Title: Tubercidin versus vehicle in SARS-CoV-infected human A549-ACE2 cells

Tubercidin (7-deazaadenosine) is an adenosine analogue that the study identified as an inhibitor of the SARS-CoV-2 NSP16 cap 2'-O-methyltransferase. Viruses use this enzyme to disguise their RNA from innate immune sensors. ACE2-expressing A549 lung cells were pretreated with 1 µM tubercidin or DMSO for 3 hours, infected with SARS-CoV (MOI 0.01), and analysed 24 hours later.

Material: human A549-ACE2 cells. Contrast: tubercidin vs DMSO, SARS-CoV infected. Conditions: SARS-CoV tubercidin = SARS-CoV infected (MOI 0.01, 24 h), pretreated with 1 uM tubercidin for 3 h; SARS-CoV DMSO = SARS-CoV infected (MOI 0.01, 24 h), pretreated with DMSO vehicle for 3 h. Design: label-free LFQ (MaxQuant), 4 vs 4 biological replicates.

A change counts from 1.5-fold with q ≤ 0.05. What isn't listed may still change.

Of 4578 proteins tested, 42 were higher and 151 lower in “SARS-CoV tubercidin” than in “SARS-CoV DMSO”.

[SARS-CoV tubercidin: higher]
PHLDA3 (Pleckstrin homology-like domain family A member 3): 7.5x; H3-3A (Histone H3.3): 5.1x; SMOX (Spermine oxidase): 2.5x; FAS (Tumor necrosis factor receptor superfamily member 6): 2.5x; TNFRSF10B (Tumor necrosis factor receptor superfamily member 10B): 2.4x; SLC30A1 (Proton-coupled zinc antiporter SLC30A1): 2.3x; EPHA2 (Ephrin type-A receptor 2): 2x; TNFRSF10A (Tumor necrosis factor receptor superfamily member 10A): 2x; CHTOP (Chromatin target of PRMT1 protein): 1.9x; FDXR (NADPH:adrenodoxin oxidoreductase, mitochondrial): 1.9x; SERPINE1 (Plasminogen activator inhibitor 1): 1.8x; REXO4 (RNA exonuclease 4): 1.8x; TIGAR (Fructose-2,6-bisphosphatase TIGAR): 1.8x; ASNS (Asparagine synthetase [glutamine-hydrolyzing]): 1.7x; RIOK3 (Serine/threonine-protein kinase RIO3): 1.7x; GPC1 (Glypican-1): 1.7x; NR0B1 (Nuclear receptor subfamily 0 group B member 1): 1.7x; EIF1/EIF1B (Eukaryotic translation initiation factor 1): 1.7x; TP53I3 (Quinone oxidoreductase PIG3): 1.7x; FTH1 (Ferritin heavy chain): 1.7x; BNIP1 (Vesicle transport protein SEC20): 1.7x; COQ5 (2-methoxy-6-polyprenyl-1,4-benzoquinol methylase, mitochondrial): 1.7x.
SRGN (Serglycin): 1.7x; LSM4 (U6 snRNA-associated Sm-like protein LSm4): 1.7x; PFKFB3 (6-phosphofructo-2-kinase/fructose-2,6-bisphosphatase 3): 1.7x; FBXO22 (F-box only protein 22): 1.7x; CEBPB (CCAAT/enhancer-binding protein beta): 1.6x; MCAT (Malonyl-CoA-acyl carrier protein transacylase, mitochondrial): 1.6x; UQCR10 (Cytochrome b-c1 complex subunit 9): 1.6x; PHGDH (D-3-phosphoglycerate dehydrogenase): 1.6x; FGF2 (Fibroblast growth factor 2): 1.6x; SQSTM1 (Sequestosome-1): 1.6x; SRXN1 (Sulfiredoxin-1): 1.6x; ARHGEF2 (Rho guanine nucleotide exchange factor 2): 1.6x; IRS2 (Insulin receptor substrate 2): 1.5x; HMOX1 (Heme oxygenase 1): 1.5x; RRM2B (Ribonucleoside-diphosphate reductase subunit M2 B): 1.5x; BORCS7 (BLOC-1-related complex subunit 7): 1.5x; IFRD2 (Interferon-related developmental regulator 2): 1.5x; TAF7 (Transcription initiation factor TFIID subunit 7): 1.5x; PSAT1 (Phosphoserine aminotransferase): 1.5x.

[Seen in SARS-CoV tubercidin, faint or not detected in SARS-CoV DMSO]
NDUFB7 (NADH dehydrogenase [ubiquinone] 1 beta subcomplex subunit 7): 4/4 replicates.

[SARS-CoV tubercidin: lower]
S (Spike glycoprotein) from Severe acute respiratory syndrome coronavirus: 590x; N (Nucleoprotein) from Severe acute respiratory syndrome coronavirus 2: 67x; UBE2C (Ubiquitin-conjugating enzyme E2 C): 6.3x; ANLN (Anillin): 5.3x; UBE2T (Ubiquitin-conjugating enzyme E2 T): 4x; CIT (Citron Rho-interacting kinase): 3.8x; HSPG2 (Basement membrane-specific heparan sulfate proteoglycan core protein): 3.1x; SPAG5 (Sperm-associated antigen 5): 2.8x; CXCL5 (C-X-C motif chemokine 5): 2.7x; ATAD2 (ATPase family AAA domain-containing protein 2): 2.5x; PRC1 (Protein regulator of cytokinesis 1): 2.4x; TUT7 (Terminal uridylyltransferase 7): 2.4x; MICA (MHC class I polypeptide-related sequence A): 2.4x; RIF1 (Telomere-associated protein RIF1): 2.3x; RACGAP1 (Rac GTPase-activating protein 1): 2.3x; RNF181 (E3 ubiquitin-protein ligase RNF181): 2.2x; SIRPA/SIRPB1 (Tyrosine-protein phosphatase non-receptor type substrate 1): 2.2x; POMP (Proteasome maturation protein): 2.2x; FADS1 (Acyl-CoA (8-3)-desaturase): 2.2x; AURKB (Aurora kinase B): 2.1x; HLTF (Helicase-like transcription factor): 2.1x; KIF23 (Kinesin-like protein KIF23): 2x; FANCI (Fanconi anemia group I protein): 2x; KIF4A (Chromosome-associated kinesin KIF4A): 2x; CKS1B (Cyclin-dependent kinases regulatory subunit 1): 2x; RRM2 (Ribonucleoside-diphosphate reductase subunit M2): 2x; FADS2 (Acyl-CoA 6-desaturase): 2x.
TOP2A (DNA topoisomerase 2-alpha): 2x; TPX2 (Targeting protein for Xklp2): 1.9x; DNMT1 (DNA (cytosine-5)-methyltransferase 1): 1.9x; SQLE (Squalene monooxygenase): 1.9x; HPGD (15-hydroxyprostaglandin dehydrogenase [NAD(+)]): 1.9x; CYP24A1 (1,25-dihydroxyvitamin D(3) 24-hydroxylase, mitochondrial): 1.9x; CIP2A (Protein CIP2A): 1.9x; LAMA5 (Laminin subunit alpha-5): 1.9x; SIL1 (Nucleotide exchange factor SIL1): 1.9x; NRCAM (Neuronal cell adhesion molecule): 1.9x; IVNS1ABP (Influenza virus NS1A-binding protein): 1.9x; TCAF1 (TRPM8 channel-associated factor 1): 1.8x; POLA1 (DNA polymerase alpha catalytic subunit): 1.8x; MKI67 (Proliferation marker protein Ki-67): 1.8x; TGFBR2 (TGF-beta receptor type-2): 1.8x; COX17 (Cytochrome c oxidase copper chaperone): 1.8x; CYP51A1 (Lanosterol 14-alpha demethylase): 1.8x; ZFAND6 (AN1-type zinc finger protein 6): 1.8x; NCAPD2 (Condensin complex subunit 1): 1.8x; KPNA2 (Importin subunit alpha-1): 1.8x; ECD (Protein ecdysoneless homolog): 1.8x; INCENP (Inner centromere protein): 1.8x; PDS5A (Sister chromatid cohesion protein PDS5 homolog A): 1.8x; P4HA2 (Prolyl 4-hydroxylase subunit alpha-2): 1.8x; PCM1 (Pericentriolar material 1 protein): 1.8x; ITGB5 (Integrin beta-5): 1.7x; NSD2 (Histone-lysine N-methyltransferase NSD2): 1.7x.
OGT (UDP-N-acetylglucosamine--peptide N-acetylglucosaminyltransferase 110 kDa subunit): 1.7x; MTUS1 (Microtubule-associated tumor suppressor 1): 1.7x; HMGCS1 (Hydroxymethylglutaryl-CoA synthase, cytoplasmic): 1.7x; DHFR (Dihydrofolate reductase): 1.7x; FANCD2 (Fanconi anemia group D2 protein): 1.7x; FDFT1 (Squalene synthase): 1.7x; TK1 (Thymidine kinase, cytosolic): 1.7x; SLC38A2 (Sodium-coupled neutral amino acid symporter 2): 1.7x; TACC3 (Transforming acidic coiled-coil-containing protein 3): 1.7x; SYNE2 (Nesprin-2): 1.7x; AAMP (Angio-associated migratory cell protein): 1.7x; IQGAP3 (Ras GTPase-activating-like protein IQGAP3): 1.7x; WDR62 (WD repeat-containing protein 62): 1.6x; SCD (Stearoyl-CoA desaturase): 1.6x; ITGB4 (Integrin beta-4): 1.6x; AGFG2 (Arf-GAP domain and FG repeat-containing protein 2): 1.6x; ARHGEF11 (Rho guanine nucleotide exchange factor 11): 1.6x; TSEN34 (tRNA-splicing endonuclease subunit Sen34): 1.6x; ATRX (Transcriptional regulator ATRX): 1.6x; IDI1 (Isopentenyl-diphosphate Delta-isomerase 1): 1.6x; KIF11 (Kinesin-like protein KIF11): 1.6x; TNS4 (Tensin-4): 1.6x; ZFAND5 (AN1-type zinc finger protein 5): 1.6x; HDLBP (Vigilin): 1.6x; NRP1 (Neuropilin-1): 1.6x; SPINT2 (Kunitz-type protease inhibitor 2): 1.6x; MET (Hepatocyte growth factor receptor): 1.6x.
SNX17 (Sorting nexin-17): 1.6x; RBBP7 (Histone-binding protein RBBP7): 1.6x; DERPC (Decreased expression in renal and prostate cancer protein): 1.6x; MUC5B (Mucin-5B): 1.6x; RALBP1 (RalA-binding protein 1): 1.6x; BICC1 (Protein bicaudal C homolog 1): 1.6x; TYMS (Thymidylate synthase): 1.6x; CKAP5 (Cytoskeleton-associated protein 5): 1.6x; TMEM59 (Transmembrane protein 59): 1.6x; DKK1 (Dickkopf-related protein 1): 1.6x; IREB2 (Iron-responsive element-binding protein 2): 1.6x; CPD (Carboxypeptidase D): 1.6x; PRIM1 (DNA primase small subunit): 1.5x; CTSL (Procathepsin L): 1.5x; ARHGAP18 (Rho GTPase-activating protein 18): 1.5x; ADD1 (Alpha-adducin): 1.5x; RFC4 (Replication factor C subunit 4): 1.5x; BRAT1 (Integrator complex assembly factor BRAT1): 1.5x; SLC12A2 (Solute carrier family 12 member 2): 1.5x; ARHGEF12 (Rho guanine nucleotide exchange factor 12): 1.5x; INTS1 (Integrator complex subunit 1): 1.5x; RFC5 (Replication factor C subunit 5): 1.5x; CHD8 (Chromodomain-helicase-DNA-binding protein 8): 1.5x; ACSS2 (Acetyl-coenzyme A synthetase, cytoplasmic): 1.5x; PDCD4 (Programmed cell death protein 4): 1.5x; ZMYND11 (Zinc finger MYND domain-containing protein 11): 1.5x; WDHD1 (WD repeat and HMG-box DNA-binding protein 1): 1.5x.
UTP20 (Small subunit processome component 20 homolog): 1.5x; TRIM24 (Transcription intermediary factor 1-alpha): 1.5x; MORF4L1 (Mortality factor 4-like protein 1): 1.5x; VPS13C (Intermembrane lipid transfer protein VPS13C): 1.5x; MSMO1 (Methylsterol monooxygenase 1): 1.5x; AGRN (Agrin): 1.5x; PPP2R5C (Serine/threonine-protein phosphatase 2A 56 kDa regulatory subunit gamma isoform): 1.5x.

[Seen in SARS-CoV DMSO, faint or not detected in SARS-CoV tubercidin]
M (Membrane protein) from Severe acute respiratory syndrome coronavirus: 4/4 replicates; 9b (ORF9b protein) from Severe acute respiratory syndrome coronavirus: 4/4 replicates; 3a (ORF3a protein) from Severe acute respiratory syndrome coronavirus: 4/4 replicates; 1a (Replicase polyprotein 1a) from Severe acute respiratory syndrome coronavirus: 4/4 replicates; PCLAF (PCNA-associated factor): 4/4 replicates; UHRF1 (E3 ubiquitin-protein ligase UHRF1): 4/4 replicates; CEP55 (Centrosomal protein of 55 kDa): 4/4 replicates; CCNB1 (G2/mitotic-specific cyclin-B1): 4/4 replicates; KIF20A (Kinesin-like protein KIF20A): 4/4 replicates; PLK1 (Serine/threonine-protein kinase PLK1): 4/4 replicates.
TIMELESS (Protein timeless homolog): 4/4 replicates; CMIP (C-Maf-inducing protein): 4/4 replicates; MTRR (Methionine synthase reductase): 4/4 replicates; FAM234A (Protein FAM234A): 4/4 replicates; HERC2 (E3 ubiquitin-protein ligase HERC2): 4/4 replicates; NFAT5 (Nuclear factor of activated T-cells 5): 4/4 replicates; BRD3 (Bromodomain-containing protein 3): 4/4 replicates; BAZ2A (Bromodomain adjacent to zinc finger domain protein 2A): 4/4 replicates; CDCA3 (Cell division cycle-associated protein 3): 4/4 replicates; TIPIN (TIMELESS-interacting protein): 4/4 replicates.
IFITM2/IFITM1/IFITM3 (Interferon-induced transmembrane protein 2): 4/4 replicates; LENG9 (Leukocyte receptor cluster member 9): 4/4 replicates; KNSTRN (Small kinetochore-associated protein): 4/4 replicates; BUB1B (Mitotic checkpoint serine/threonine-protein kinase BUB1 beta): 4/4 replicates; NUSAP1 (Nucleolar and spindle-associated protein 1): 4/4 replicates; MGRN1 (E3 ubiquitin-protein ligase MGRN1): 4/4 replicates; PPP4R3B (Serine/threonine-protein phosphatase 4 regulatory subunit 3B): 4/4 replicates; CEP131 (Centrosomal protein of 131 kDa): 4/4 replicates; FGD6 (FYVE, RhoGEF and PH domain-containing protein 6): 4/4 replicates; CDCA2 (Cell division cycle-associated protein 2): 4/4 replicates.
BTBD2/BTBD1 (BTB/POZ domain-containing protein 2): 4/4 replicates; NRSN2 (Neurensin-2): 4/4 replicates; GKAP1 (G kinase-anchoring protein 1): 4/4 replicates; RFTN1 (Raftlin): 4/4 replicates; PBX1 (Pre-B-cell leukemia transcription factor 1): 4/4 replicates; RIC8B (Chaperone Ric-8B): 4/4 replicates.

Viral spike and nucleoprotein fall sharply, and membrane protein, ORF3a, ORF9b and replicase 1a were detected only in vehicle-treated cells, consistent with suppressed replication. The host response is dominated by p53 targets rising (PHLDA3, FAS, TNFRSF10B, TP53I3, TIGAR, FDXR) and mitotic and DNA replication proteins falling (UBE2C, ANLN, AURKB, TOP2A, PLK1). This looks like a nucleoside-analogue stress response that also occurs in uninfected treated cells, so most host changes reflect the drug rather than the altered infection.